## Slu7 Pre-mRNA-splicing factor SLU7 in Rattus norvegicus

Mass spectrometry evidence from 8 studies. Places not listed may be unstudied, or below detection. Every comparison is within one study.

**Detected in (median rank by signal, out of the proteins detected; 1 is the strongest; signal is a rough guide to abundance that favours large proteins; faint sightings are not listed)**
• glomerulus: no. 1900 of 6200 (1 study)
• INS-1 832/13 cells: no. 1900 of 3200 (1 study)
• R28 cells: no. 2700 of 4200 (1 study)
• heart primordium: no. 3700 of 7200 (1 study)
• primitive heart tube: no. 4200 of 7100 (1 study)
• INS-1E cells: no. 5100 of 10000 (1 study)
• heart: no. 4700 of 6700 (1 study)
• bone marrow mesenchymal stromal cells: no. 4900 of 7300 (1 study)

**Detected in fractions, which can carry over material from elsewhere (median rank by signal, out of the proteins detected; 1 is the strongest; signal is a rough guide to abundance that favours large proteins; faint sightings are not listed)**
• INS-1E cells, nucleus: no. 2300 of 9300 (1 study)

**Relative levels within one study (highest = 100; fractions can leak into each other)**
• fractions of INS-1E cells: nucleus 100, membranes 26, whole 22, cytoplasm 12

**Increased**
• membrane-enriched fraction of rat L6 myoblast cell line differentiated into myotubes; 3 days of differentiation vs undifferentiated myoblasts: 1.4-fold (n=3)
• membrane-enriched fraction of rat L6 myoblast cell line differentiated into myotubes; 7-day myotubes vs undifferentiated myoblasts: 1.9-fold (n=3)

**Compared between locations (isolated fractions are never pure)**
• Rattus norvegicus INS-1E cells; cytoplasm vs total lysate: 2.8-fold lower (n=3)
• Rattus norvegicus INS-1E cells; nucleus vs total lysate: 4-fold higher (n=3)